Title: CTSK, Cathepsin K, Homo sapiens

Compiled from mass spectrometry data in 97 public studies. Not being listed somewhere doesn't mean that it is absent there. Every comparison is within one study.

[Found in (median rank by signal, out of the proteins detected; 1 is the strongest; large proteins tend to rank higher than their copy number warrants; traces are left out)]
* cultured adipocytes: no. 230 of 6000 (1 study)
* gingival fibroblasts (Homo sapiens with Human alphaherpesvirus 1): no. 240 of 5200 (1 study)
* Tig120 fibroblasts: no. 310 of 3500 (1 study)
* foreskin fibroblasts: no. 460 of 3000 (3 studies, 280 to 1600)
* carotid atherosclerotic plaque: no. 620 of 4400 (1 study)
* 3D bone model: no. 600 of 3300 (1 study)
* myospheres: no. 550 of 2500 (1 study)
* testicular peritubular cells: no. 580 of 2600 (2 studies, 290 to 870)
* dermal fibroblasts: no. 970 of 5700 (9 studies, middle half 440 to 1300)
* WI-38 cells: no. 680 of 2500 (1 study)
* brown adipocytes: no. 1100 of 3100 (1 study)
* sonicate fluid: no. 1100 of 2700 (1 study)
* circulating osteoprogenitor cells: no. 1100 of 2900 (1 study)
* skin fibroblasts: no. 1700 of 4500 (6 studies, 320 to 3500)
* coronary artery smooth muscle cells: no. 1600 of 3400 (1 study)
* hTERT-BJ-5ta fibroblasts: no. 1300 of 2300 (1 study)
* liver spheroids: no. 2200 of 5900 (1 study)
* fibroblasts: no. 2300 of 6800 (3 studies, 2000 to 3800)
* dental pulp stem cells: no. 2100 of 4400 (1 study)
* BJ-5ta cells: no. 2500 of 6400 (1 study)
* glioblastoma cells: no. 2800 of 6700 (2 studies, 1600 to 3900)
* retinal pigment epithelium: no. 2900 of 7100 (1 study)
* fibroblasts (Homo sapiens with Human betaherpesvirus 5): no. 2800 of 6900 (1 study)
* SK-MEL-28 cells: no. 3700 of 11000 (1 study)
* valve interstitial cells: no. 3300 of 7600 (1 study)
* osteoblasts: no. 3400 of 7100 (1 study)
* synovial fibroblasts: no. 3100 of 6000 (1 study)
* HFFF-TERT fibroblasts (Homo sapiens with Human betaherpesvirus 5): no. 3300 of 7000 (2 studies, 3200 to 3400)
* embryoid bodies: no. 3500 of 7200 (1 study)
* hepatic stellate cells: no. 3300 of 6400 (1 study)
* lymphoma cell lines: no. 3900 of 9100 (1 study)
* U-87 MG cells: no. 3100 of 5700 (2 studies, 880 to 5300)
* 1BR3-hTERT cells: no. 3600 of 7400 (1 study)
* mesenchymal stem cells: no. 3600 of 6900 (2 studies, 2200 to 5000)
* embryonic stem cells: no. 3600 of 6900 (1 study)
* HFFF-TERT fibroblasts (Homo sapiens with human cytomegalovirus): no. 3300 of 5800 (1 study)
* astrocytes (Homo sapiens with Human immunodeficiency virus 1 with Severe acute respiratory syndrome coronavirus 2): no. 3300 of 5600 (1 study)
* skin: no. 3000 of 4600 (2 studies, 2500 to 3400)
* HFF-1 cells: no. 3200 of 5400 (3 studies, 2200 to 3400)
* head and neck squamous cell carcinoma tumor: no. 4400 of 9200 (1 study)
* HFF-1 cells (Homo sapiens with Human betaherpesvirus 5): no. 3200 of 5100 (1 study)
* cancer-associated fibroblasts: no. 3800 of 6700 (2 studies, 3600 to 4100)
* breast: no. 4000 of 7300 (1 study)
* cerebral cortex: no. 3600 of 5600 (1 study)
* astrocytes (Homo sapiens with Severe acute respiratory syndrome coronavirus 2): no. 3600 of 5600 (1 study)
* fibroblasts (Homo sapiens with human cytomegalovirus): no. 4000 of 6600 (1 study)
* HFFF2 cells: no. 4100 of 6700 (1 study)
* cerebral organoids: no. 4000 of 6100 (1 study)
* HFFF-TERT fibroblasts (Homo sapiens with Vaccinia virus): no. 3900 of 5800 (1 study)
* melanoma cells: no. 4100 of 6100 (2 studies, 3200 to 5000)
* HFFF-TERT fibroblasts: no. 4400 of 6900 (2 studies, 3200 to 5600)
* hTERT RPE-1 cells: no. 4700 of 7100 (1 study)
* colorectal tumor: no. 5900 of 10000 (1 study)

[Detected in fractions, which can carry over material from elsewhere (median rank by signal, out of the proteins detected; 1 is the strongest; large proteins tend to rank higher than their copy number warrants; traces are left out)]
* cancer-associated myofibroblasts, culture medium: no. 72 of 1000 (1 study)
* pancreatic stellate cells, culture medium: no. 140 of 1100 (1 study)
* adipose-derived mesenchymal stromal cells, culture medium: no. 330 of 3700 (2 studies, 240 to 430)
* mesenchymal stromal cells, extracellular vesicles: no. 280 of 2200 (1 study)
* engineered vascular tissue, ECM-enriched extract (guanidine): no. 650 of 7800 (1 study)
* foreskin fibroblasts, nucleus: no. 570 of 4500 (1 study)
* ASC52telo cells, extracellular vesicles: no. 550 of 3700 (1 study)
* engineered vascular tissue, soluble extract: no. 810 of 8100 (1 study)
* foreskin fibroblasts, cytoplasm: no. 720 of 5900 (1 study)
* breast fibroblasts, extracellular vesicles: no. 320 of 1100 (1 study)

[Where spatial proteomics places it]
* plasma membrane: SGBS preadipocytes

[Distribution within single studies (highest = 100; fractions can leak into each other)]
* BT-549 cells 100, HCC1954 cells 53, HCC1187 cells 42, HCC1937 cells 40, down to HCC70 cells 19
* foreskin fibroblasts 100, embryoid bodies 13, induced pluripotent stem cells 10
* G-361 cells 100, SK-MEL-3 cells 24, A375 cells 20, RPMI-7951 cells 20, down to SK-MEL-1 cells 4
* foreskin fibroblasts 100, 2102Ep cells 3

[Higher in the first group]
* human 1BR3-hTERT immortalized fibroblasts; 6 Gy irradiation (48 h) vs untreated, in PBRM1 knockout cells: 5.9× (n=2)
* normal human dermal fibroblasts cultured in vitro; conversion into adipocyte-like cells vs non-converted fibroblasts: 6.4× (n=6)
* embryoid bodies differentiated from human HS980 embryonic stem cells vs human HS980 embryonic stem cells; embryoid body differentiation vs undifferentiated stem cells: 1.8× (n=3)
* proliferative early-passage human IMR90 lung fibroblasts; hydrogen peroxide (2 h, lysed 24 h later) vs untreated: 2.1× (n=3)
* lung tissue of non-small cell lung cancer patients; lung tumor vs normal tumor-adjacent tissue: 2.8× (n=25)
* conditioned medium of human pancreatic stellate cells; crenolanib vs PDGFB: 1.8× (n=3)
* human SW1222 colorectal cancer cells; acidic pH 6.4 vs pH 7.4, both in hypoxia: 2.6× (n=3)

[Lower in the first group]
* conditioned medium of human adipocytes differentiated in culture from adipose-derived stem cells; HSL siRNA knockdown vs control GFP siRNA: 1.8× (n=8)
* extracellular matrix purified from cultured human dermal fibroblasts with inducible shRNA, treated with sorbitol; doxycycline-induced anti-PRSS35 shRNA vs anti-PRSS35 shRNA without doxycycline (DMSO): 2.1× (n=3)
* human gingival fibroblasts cultured in vitro; HSV-1 infection 36 h vs 0 h: 2× (n=3)
* human gingival fibroblasts cultured in vitro; HSV-1 infection 48 h vs 0 h: 1.9× (n=3)
* human gingival fibroblasts cultured in vitro; HSV-1 infection 72 h vs 0 h: 2.1× (n=3)
* human HFFF-TERT fibroblasts; vaccinia virus 18 h vs 18 h mock: 1.6× (n=3)
* human HFFF-TERT telomerase-immortalised foreskin fibroblasts; MVA infection (12 h) vs mock-infected: 2.1× (n=2)
* human HFFF-TERT telomerase-immortalised foreskin fibroblasts; MVA infection (18 h) vs mock-infected: 2.1× (n=2)
* human HFFF-TERT telomerase-immortalised foreskin fibroblasts; MVA infection with cytosine arabinoside (18 h) vs mock-infected: 2× (n=2)
* human iPSC-derived cells carrying doxycycline-inducible NGN2, cultured feeder-free; day 7 of neuronal induction vs undifferentiated iPSCs: quantified only in iPSC (n=3)
* human iPSC-derived cells carrying doxycycline-inducible NGN2, cultured feeder-free; day 14 of neuronal induction vs undifferentiated iPSCs: quantified only in iPSC (n=3)
* human induced pluripotent stem cells 201B7 vs human dermal fibroblasts HDF1388 in culture; iPSC 201B7 vs parental dermal fibroblasts: quantified only in Fibroblasts (n=3)
* decellularized extracellular matrix deposited by iPSC-derived cardiac fibroblasts; pro-fibrotic conditions (no bFGF, higher seeding density) vs control (bFGF): quantified only in Control (n=3)
* human induced pluripotent stem cell-derived retinal pigment epithelium monolayers; 12 h after enzymatic dissociation vs undissociated monolayer: 1.6× (n=3)
* human induced pluripotent stem cell-derived retinal pigment epithelium monolayers; 48 h after enzymatic dissociation vs undissociated monolayer: 2× (n=3)
* in vitro differentiated human SGBS adipocytes; rosiglitazone vs DMSO (8 days): 1.8× (n=3)
* in vitro differentiated human SGBS adipocytes; 10 µM TBBPS vs DMSO (8 days): 1.6× (n=4)
* in vitro differentiated human SGBS adipocytes; 10 µM TCBPS vs DMSO (8 days): 1.5× (n=4)
* sonicate fluid from arthroplasty components removed at revision surgery from people; periprosthetic joint infection vs non-infectious arthroplasty failure: 2.2× (n=24)

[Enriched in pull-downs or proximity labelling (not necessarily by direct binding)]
* anti-EdU/streptavidin pull-downs of repaired chromatin from hTert-immortalised human skin fibroblasts; UVC-irradiated EdU-labelled vs non-irradiated EdU-labelled: 2.1× (n=3)

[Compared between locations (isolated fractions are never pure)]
* Homo sapiens; embryonal carcinoma cells vs foreskin fibroblasts: 30× lower (n=3)
* Homo sapiens; cancer-associated fibroblasts vs cancer cell lines: 53× higher (n=3)
* Homo sapiens; embryonic stem cells vs foreskin fibroblasts: quantified only in Fibroblasts (n=3)
* Homo sapiens; fibroblasts vs iPSCs: 7.7× higher (n=3)
* Homo sapiens foreskin fibroblasts; nuclear vs cytoplasmic fraction, mock-infected: 1.7× higher (n=3)
* Homo sapiens; hepatic stellate cells vs hepatocytes: quantified only in Stellate cells (n=3)
* Homo sapiens; subacromial bursa vs supraspinatus tendon: 2.1× lower (n=7)